# Proteins in extracellular vesicles from the human U-2932 lymphoma cell line (1 to 458 of 2294)

Extracellular vesicles were isolated by size-exclusion chromatography from the culture of U-2932, a human diffuse large B-cell lymphoma line of activated B-cell type. Vesicles carry membrane and cytoplasmic proteins of the cell that released them.

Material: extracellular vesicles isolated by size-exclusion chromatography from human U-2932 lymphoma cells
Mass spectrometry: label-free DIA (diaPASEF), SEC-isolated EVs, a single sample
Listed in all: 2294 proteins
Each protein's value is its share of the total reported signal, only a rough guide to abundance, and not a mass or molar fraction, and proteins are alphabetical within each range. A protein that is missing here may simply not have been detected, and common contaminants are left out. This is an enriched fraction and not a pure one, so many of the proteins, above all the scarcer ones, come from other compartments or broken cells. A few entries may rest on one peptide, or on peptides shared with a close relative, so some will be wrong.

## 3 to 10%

| gene | known location |
| --- | --- |
| B2M | secreted and cell surface |
| ENO1 | cytoplasm and cell membrane |
| HSP90AB2P | cytoplasm |

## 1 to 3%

| gene name | known location |
| --- | --- |
| ACTB | cytoplasm and cytoskeleton |
| CFL1 | nucleus and cytoplasm |
| GNB1 |  |
| HLA-DRA | cell membrane and endoplasmic reticulum |
| HSP90AA1 | nucleus and cytoplasm |
| NCK1 | cytoplasm and endoplasmic reticulum |
| PKM | cytoplasm and nucleus |
| SLC1A4 | membrane and melanosome |
| SLC3A2 | apical cell membrane and cell membrane |

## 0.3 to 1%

| symbol | known location |
| --- | --- |
| ACSL4 | mitochondrion and peroxisome |
| ACTN4 | nucleus and cytoplasm |
| EEF1A1 | cytoplasm and nucleus |
| EEF2 | cytoplasm and nucleus |
| EHD1 | recycling endosome membrane and early endosome membrane |
| EHD3 | recycling endosome membrane and cell membrane |
| GAPDH | cytoplasm and cytosol |
| GDI2 | cytoplasm and membrane |
| GNA13 | cell membrane and melanosome |
| GNB2 | cytoplasm and perinuclear region |
| HLA-C | cell membrane and endoplasmic reticulum |
| HSPA8 | cytoplasm and melanosome |
| LARP1 | cytoplasm and cytoplasmic granule |
| MSN | cell membrane and cytoplasm |
| NARS1 | cytoplasm |
| PAFAH1B2 | cytoplasm |
| PAICS |  |
| PGK1 | cytoplasm and cytosol |
| PTPRC | cell membrane and membrane raft |
| RAP1B | cell membrane and cytoplasm |
| RAP2B | recycling endosome membrane |
| RPS17 | cytoplasm and nucleus |
| SERPINB9 | cytoplasm |
| SLC1A5 | cell membrane and melanosome |
| SLC2A5 | apical cell membrane and cell membrane |
| SNRPE | cytoplasm and cytosol |
| TFRC | cell membrane and melanosome |
| TPI1 | cytoplasm |
| TUBA1B | cytoplasm and cytoskeleton |
| TUBB4B | cytoplasm and cytoskeleton |

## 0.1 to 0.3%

| gene | known location |
| --- | --- |
| ACTC1/ACTA1 | cytoplasm and cytoskeleton |
| ACTR3 | cytoplasm and cytoskeleton |
| ALDH7A1 | cytoplasm and cytosol |
| ANP32A | nucleus and cytoplasm |
| ANXA11 | cytoplasm and melanosome |
| ANXA2 | secreted and extracellular space |
| ARF1 | Golgi and synapse |
| ARHGDIB | cytoplasm and cytosol |
| ATIC | cytoplasm and cytosol |
| ATP1A1 | cell membrane and basolateral cell membrane |
| ATP1B3 | apical cell membrane and basolateral cell membrane |
| BMP1 | Golgi and secreted |
| CCT2 | cytoplasm |
| CCT3 | cytoplasm |
| CCT4 | cytoplasm and melanosome |
| CD37 | cell membrane |
| CD38 | cell surface and membrane |
| CD74 | cell membrane and endoplasmic reticulum |
| CD9 | cell membrane and membrane |
| CENPN | nucleus and chromosome |
| CLIC1 | nucleus and cytoplasm |
| CLIC4 | cytoplasm and cytoskeleton |
| CLTC | cytoplasmic vesicle membrane and membrane |
| COTL1 | cytoplasm and cytoskeleton |
| CYRIA | membrane |
| DDT | cytoplasm |
| DHPS |  |
| DNAAF10 | dynein axonemal particle |
| DPYSL2 | cytoplasm and cytosol |
| DSP | cell junction and desmosome |
| DYNLL1 | cytoplasm and cytoskeleton |
| EEF1G |  |
| EIF3I | cytoplasm |
| EIF4A1 | cytoplasm and perinuclear region |
| ERBIN | cell junction and hemidesmosome |
| EZR | apical cell membrane and cell projection |
| FASN | cytoplasm and melanosome |
| FDPS | cytoplasm |
| FH | mitochondrion and cytoplasm |
| GARS1 | cytoplasm and cell projection |
| GCHFR | nucleus and cytoplasm |
| GNAI2 | cytoplasm and cytoskeleton |
| GNAI3 | cytoplasm and cell membrane |
| GPI | cytoplasm and secreted |
| GPRIN1 | cell membrane and cell projection |
| GSTP1 | cytoplasm and mitochondrion |
| HLA-B | cell membrane and endoplasmic reticulum |
| HLA-DQA1 | cell membrane and endoplasmic reticulum |
| HLA-DRB1 | cell membrane and endoplasmic reticulum |
| HLA-G | cell membrane and endoplasmic reticulum |
| HSP90AB1 | cytoplasm and melanosome |
| KDM3A | cytoplasm and nucleus |
| LCK | cell membrane and cytoplasm |
| LCP1 | cytoplasm and cytoskeleton |
| LDHA | cytoplasm |
| LGALS3BP | secreted and extracellular space |
| LMAN1 | endoplasmic reticulum and Golgi |
| LSP1 | cell membrane |
| LYN | cell membrane and nucleus |
| MAPRE1 | cytoplasm and cytoskeleton |
| MME | cell membrane |
| MOB3A |  |
| MS4A1 | cell membrane |
| MTHFD1 | cytoplasm |
| MYH9 | cytoplasm and cytoskeleton |
| NAXE | mitochondrion and secreted |
| NME2 | cytoplasm and cell projection |
| NPTN | cell membrane and postsynaptic density |
| P0DOX6 | secreted and cell membrane |
| PARP4 | cytoplasm and nucleus |
| PDCD2L |  |
| PEBP1 | cytoplasm |
| PFN1 | cytoplasm and cytoskeleton |
| PGD | cytoplasm |
| PHGDH |  |
| PLCG2 | membrane raft |
| PNPLA7 | endoplasmic reticulum and lipid droplet |
| PPP1CB | cytoplasm and nucleus |
| PPP1R16B | cell membrane and nucleus |
| PPP2CB/PPP2CA | cytoplasm and nucleus |
| PRDX1 | cytoplasm and melanosome |
| PRDX5 | mitochondrion and cytoplasm |
| PRDX6 | cytoplasm and lysosome |
| PSMA2 | cytoplasm and nucleus |
| PSMB1 | cytoplasm and nucleus |
| PSMD2 |  |
| RAB11B | recycling endosome membrane and cytoplasmic vesicle |
| RAB35 | cell membrane and membrane |
| RAB7A | cytoplasmic vesicle and phagosome membrane |
| RAN | nucleus and cytoplasm |
| RANBP1 |  |
| RHOG | cell membrane |
| RPL4 | cytoplasm |
| S100A11 | cytoplasm and nucleus |
| S100A14 | cytoplasm |
| SERPINB1 | secreted and cytoplasm |
| SLC43A3 | basolateral cell membrane |
| SLC4A7 | basolateral cell membrane and apical cell membrane |
| SND1 | cytoplasm and nucleus |
| SPTAN1 | cytoplasm and cytoskeleton |
| SRI | cytoplasm and sarcoplasmic reticulum membrane |
| SRSF3 | nucleus and cytoplasm |
| STX4 | cell membrane and cell projection |
| STXBP2 |  |
| TCP1 | cytoplasm and cytosol |
| THBS1 | secreted and cell surface |
| TLN1 | cell projection and ruffle membrane |
| TPP2 | cytoplasm and nucleus |
| TUBA1C | cytoplasm and cytoskeleton |
| TUBB8 | cytoplasm and cytoskeleton |
| TXNL1 | cytoplasm and nucleus |
| UBA1 | cytoplasm and mitochondrion |
| UBE2D1/UBE2D3/UBE2D2/… | cytoplasm |
| USP16 | nucleus and cytoplasm |
| VCP | cytoplasm and cytosol |
| YWHAZ | cytoplasm and melanosome |

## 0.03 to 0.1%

| symbol | known location |
| --- | --- |
| AARS1 | cytoplasm and nucleus |
| AASDHPPT | cytoplasm and cytosol |
| ACADM | mitochondrion |
| ACAT2 | cytoplasm and cytosol |
| ACLY | cytoplasm and cytosol |
| ACOT7 | cytoplasm and cytosol |
| ACTR2 | cytoplasm and cytoskeleton |
| ACYP1 |  |
| ADSL |  |
| AHSA1 | cytoplasm and cytosol |
| AIMP2 | cytoplasm and cytosol |
| AKR7A2 | mitochondrion and Golgi |
| ALDH1L1 | cytoplasm and cytosol |
| ALDOA | cytoplasm and myofibril |
| ALDOC |  |
| ALYREF | nucleus and cytoplasm |
| ANP32E | cytoplasm and nucleus |
| ANXA5 |  |
| ANXA6 | cytoplasm and melanosome |
| ANXA7 |  |
| AP1B1 | Golgi and cytoplasmic vesicle |
| APBB1IP | cell membrane and cell projection |
| ARF6 | cytoplasm and cytosol |
| ARHGAP1 | cytoplasm |
| ARHGAP45 | cytoplasm and cell projection |
| ARPC3 | cytoplasm and cytoskeleton |
| ARPC4 | cytoplasm and cytoskeleton |
| ASNS |  |
| ATP13A3 | recycling endosome membrane and early endosome membrane |
| ATP1B1 | cell membrane and apical cell membrane |
| ATP5F1B | mitochondrion |
| ATP5MG | mitochondrion |
| BASP1 | cell membrane and cell projection |
| BID | cytoplasm and mitochondrion |
| BSG | melanosome and cell membrane |
| BTK | cytoplasm and cell membrane |
| BZW1 |  |
| CAB39 | cytoplasm |
| CAD | cytoplasm and nucleus |
| CADM1 | cell membrane and synapse |
| CALM1/CALM2/CALM3 | cytoplasm and cytoskeleton |
| CALR | endoplasmic reticulum and cytoplasm |
| CAND1 | cytoplasm and nucleus |
| CAP1 | cell membrane |
| CAPN1 | cytoplasm and cell membrane |
| CBFB | nucleus |
| CBX3 | nucleus |
| CCT5 | cytoplasm and cytoskeleton |
| CCT8 | cytoplasm and cytoskeleton |
| CD48 | cell membrane and membrane raft |
| CD70 | cell membrane |
| CD79A | cell membrane |
| CD80 | cell membrane |
| CD81 | cell membrane and basolateral cell membrane |
| CDC37 | cytoplasm |
| CDC42 | cell membrane and cytoplasm |
| CKAP4 | endoplasmic reticulum and cell membrane |
| CKB | cytoplasm and cytosol |
| CLDND1 | cell junction and tight junction |
| CNN2 |  |
| CNP | membrane and melanosome |
| COL6A3 | secreted and extracellular space |
| COL9A3 | secreted and extracellular space |
| CORO1A | cytoplasm and cytoskeleton |
| CORO7 | Golgi and cytoplasmic vesicle |
| CPNE3 | nucleus and cytoplasm |
| CREG1 | secreted |
| CSK | cytoplasm and cell membrane |
| CSNK2A1/CSNK2A3 | nucleus |
| CTSC | lysosome |
| CYFIP2 | cytoplasm and nucleus |
| CYRIB | membrane and mitochondrion |
| CYTH3/CYTH1/CYTH2/… | cytoplasm and cytosol |
| DAPP1 | cytoplasm and membrane |
| DCBLD2 | membrane |
| DDX19A | cytoplasm and nucleus |
| DDX39B | nucleus and cytoplasm |
| DENND2D | cytoplasm |
| DHX9 | nucleus and nucleoplasm |
| DNAJA1 | membrane and cytoplasm |
| DNAJB11 | endoplasmic reticulum |
| DNAJC7 | cytoplasm and nucleus |
| DNM1L | cytoplasm and cytosol |
| DNM2 | cytoplasm and cytoskeleton |
| DPP4 | secreted and cell membrane |
| DRG2 | nucleus and cytoplasm |
| DTX1 | cytoplasm and nucleus |
| DYNC1H1 | cytoplasm and cytoskeleton |
| ECM1 | secreted and extracellular space |
| EEF1B2 |  |
| EHD4 | early endosome membrane and recycling endosome membrane |
| EIF2S1 | cytoplasm and stress granule |
| EIF2S2 | cytoplasm and cytosol |
| EIF3A | cytoplasm |
| EIF3D | cytoplasm |
| EIF3E | cytoplasm and nucleus |
| EIF5A | cytoplasm and nucleus |
| ELAVL1 | cytoplasm and nucleus |
| EML2 | cytoplasm and cytoskeleton |
| ENO2 | cytoplasm and cell membrane |
| EPB41 | cytoplasm and cytoskeleton |
| EPN1 | cytoplasm and cell membrane |
| EPRS1 | cytoplasm and cytosol |
| ERAP1 | endoplasmic reticulum |
| F11R | cell junction and tight junction |
| FABP5 | cytoplasm and nucleus |
| FARSA | cytoplasm |
| FERMT3 | cell projection and podosome |
| FKBP3 | nucleus |
| FUS | nucleus |
| G6PD | cytoplasm and cytosol |
| GAPVD1 | membrane and endosome |
| GBE1 |  |
| GDI1 | cytoplasm and Golgi |
| GMPS | cytoplasm and cytosol |
| GNAS | cell membrane |
| GNB4 |  |
| GNG5B/GNG5 | cell membrane |
| GNPDA1 | cytoplasm |
| GOLGA7 | Golgi |
| GRB2 | nucleus and cytoplasm |
| H2BC11/H2BC17/H2BC3/… | nucleus and chromosome |
| H4C1 | nucleus and chromosome |
| HADH | mitochondrion |
| HDHD2 |  |
| HLA-A | cell membrane and endoplasmic reticulum |
| HLA-DPA1 | cell membrane and endoplasmic reticulum |
| HNRNPA1L3/HNRNPA1 |  |
| HNRNPA2B1 | nucleus and nucleoplasm |
| HNRNPH2 | nucleus and nucleoplasm |
| HPCAL1 | membrane |
| HPRT1 | cytoplasm |
| HSP90B1 | endoplasmic reticulum and sarcoplasmic reticulum lumen |
| HSPA1A/HSPA1B | cytoplasm and nucleus |
| HSPA4 | cytoplasm |
| HSPBP1 |  |
| HSPD1 | mitochondrion |
| HSPE1 | mitochondrion |
| HSPH1 | cytoplasm |
| HYOU1 | endoplasmic reticulum |
| ICAM3 | membrane |
| IFI35 | cytoplasm and nucleus |
| IFT25 | cell projection and cilium |
| ILF3 | nucleus and nucleolus |
| IQGAP1 | cell membrane and nucleus |
| JUP | cell junction and adherens junction |
| KPNB1 | cytoplasm and nucleus |
| LAMB1 | secreted and extracellular space |
| LAMC1 | secreted and extracellular space |
| LAMP1 | lysosome and endosome membrane |
| LAMP2 | lysosome and endosome membrane |
| LAP3 | cytoplasm |
| LAT2 | cell membrane |
| LGALS7 | cytoplasm and nucleus |
| LIN7C | cell membrane and basolateral cell membrane |
| LRP1 | cell membrane and membrane |
| LRRC57 | membrane |
| LSM4 | nucleus |
| LY75 | membrane |
| MDM2 | nucleus and nucleoplasm |
| MELTF | cell membrane |
| MYL6 |  |
| MYO1C | cytoplasm and nucleus |
| MYO1D | cytoplasm and perikaryon |
| MYO1E | cytoplasm and cytoskeleton |
| MYO1G | cell membrane and cell projection |
| MYO6 | Golgi and nucleus |
| NAP1L1 | nucleus and melanosome |
| NAPA | cell membrane |
| NCSTN | membrane and cytoplasmic vesicle membrane |
| NEDD4L | cytoplasm and Golgi |
| NEO1 | cell membrane |
| NGLY1 | cytoplasm |
| NIF3L1 | cytoplasm and nucleus |
| NONO | nucleus and nucleolus |
| NPM1 | nucleus and nucleolus |
| NRAS | cell membrane and Golgi |
| NUTF2 | cytoplasm and cytosol |
| OLA1 | cytoplasm and nucleus |
| PARP1 | chromosome and nucleus |
| PBDC1 |  |
| PDCD10 | cytoplasm and Golgi |
| PDCD5 |  |
| PDCD6 | endoplasmic reticulum and cytoplasmic vesicle |
| PDCD6IP | cytoplasm and cytosol |
| PDIA6 | endoplasmic reticulum and cell membrane |
| PDXK | cytoplasm and cytosol |
| PEF1 | cytoplasm and endoplasmic reticulum |
| PFAS | cytoplasm |
| PFDN5 | nucleus and cytoplasm |
| PFKP | cytoplasm |
| PGAM1 |  |
| PLEK |  |
| PNP | cytoplasm |
| PNPO |  |
| PPA1 | cytoplasm |
| PPM1G | cytoplasm and membrane |
| PPP1CC | cytoplasm and nucleus |
| PPP1R2 |  |
| PPP2R5C | nucleus and chromosome |
| PPP2R5D | cytoplasm and nucleus |
| PPP3CB/PPP3CA | cytoplasm |
| PPP6R3 | cytoplasm and nucleus |
| PRDX2 | cytoplasm |
| PRG4 | secreted |
| PRKAR1A | cell membrane |
| PRKDC | nucleus and nucleolus |
| PRPS1 |  |
| PRPSAP2 |  |
| PSMA6 | cytoplasm and nucleus |
| PSMB10 | cytoplasm and nucleus |
| PSMB2 | cytoplasm and nucleus |
| PSMB3 | cytoplasm and nucleus |
| PSMC1 | cytoplasm and nucleus |
| PTBP1 | nucleus |
| PTRHD1 |  |
| QARS1 | cytoplasm and cytosol |
| RAB1A | Golgi and endoplasmic reticulum |
| RAB1B | cytoplasm and membrane |
| RAB2A | endoplasmic reticulum and melanosome |
| RAB5B | cell membrane and early endosome membrane |
| RALB | cell membrane and midbody |
| RELCH | recycling endosome and Golgi |
| RFC4 | nucleus |
| RGS19 | membrane |
| RPL12 | cytoplasm |
| RPL13A | cytoplasm |
| RPL24 | cytoplasm |
| RPL28 | cytoplasm |
| RPL5 | cytoplasm and nucleus |
| RPLP0 | nucleus and cytoplasm |
| RPLP2 |  |
| RPS10 | cytoplasm and nucleus |
| RPS19 | cytoplasm and nucleus |
| RPS2 | cytoplasm and nucleus |
| RPS24 | cytoplasm and nucleus |
| RPS3 | cytoplasm and nucleus |
| RPS4X | cytoplasm and nucleus |
| RPS7 | cytoplasm and cytoskeleton |
| RPSA | cell membrane and cytoplasm |
| RRAS | cell membrane |
| RRAS2 | cell membrane and Golgi |
| RUVBL1 | nucleus and nucleoplasm |
| RUVBL2 | nucleus and nucleoplasm |
| S100A10 |  |
| S100A9 | secreted and cytoplasm |
| SARS1 | cytoplasm and nucleus |
| SEC23B | cytoplasmic vesicle and copii-coated vesicle membrane |
| SEMA4A | cell membrane |
| SEPTIN7 | cytoplasm and chromosome |
| SEPTIN9 | cytoplasm and cytoskeleton |
| SERPINB6 | cytoplasm |
| SF3A3 | nucleus |
| SF3B6 | nucleus |
| SGTA | cytoplasm and nucleus |
| SH3BGRL3 | cytoplasm and cytosol |
| SLAMF7 | membrane |
| SLC2A3/SLC2A14 | cell membrane and perikaryon |
| SLC38A2 | cell membrane |
| SNRPF | cytoplasm and cytosol |
| SOD1 | cytoplasm and nucleus |
| SPTBN1 | cytoplasm and cytoskeleton |
| SRSF4 | nucleus |
| SRSF6 | nucleus |
| SSR4 | endoplasmic reticulum |
| ST14 | membrane |
| SWAP70 | cytoplasm and cell membrane |
| TAGLN2 |  |
| TCAF2 | cell membrane |
| THOP1 | cytoplasm |
| TKT |  |
| TMC8 | endoplasmic reticulum and Golgi |
| TNC | secreted and extracellular space |
| TNFRSF17 | cell membrane and endomembrane system |
| TPT1 | cytoplasm |
| TSPAN14 | cell membrane |
| TUBA4A | cytoplasm and cytoskeleton |
| TUBB | cytoplasm and cytoskeleton |
| TUBB2A | cytoplasm and cytoskeleton |
| TUBB3 | cytoplasm and cytoskeleton |
| TXNRD1 | cytoplasm and nucleus |
| TYK2 |  |
| UCHL1 | cytoplasm and endoplasmic reticulum |
| USP7 | nucleus and cytoplasm |
| VAMP8 | lysosome and early endosome membrane |
| VPS4B | late endosome membrane |
| WARS1 | cytoplasm |
| WAS | cytoplasm and cytoskeleton |
| WDR1 | cytoplasm and cytoskeleton |
| WDR48 | nucleus and cytoplasm |
| XPO1 | cytoplasm and nucleus |
| XRCC6 | nucleus and chromosome |
| YBX1 | cytoplasm and nucleus |
| YWHAB | cytoplasm and melanosome |
| YWHAE | nucleus and cytoplasm |
| YWHAH |  |
| ZBTB32 | nucleus |
| ZDHHC20 | Golgi and cell membrane |
| ZNRF2 | endosome membrane and lysosome |
| ZPR1 | nucleus and nucleolus |

Beta-2-microglobulin, HLA-DRA and HLA-C rank high, reflecting MHC molecules on the vesicle membrane. Several nutrient transporters are prominent, among them SLC3A2, SLC1A4, SLC1A5, the fructose transporter SLC2A5 and the transferrin receptor TFRC.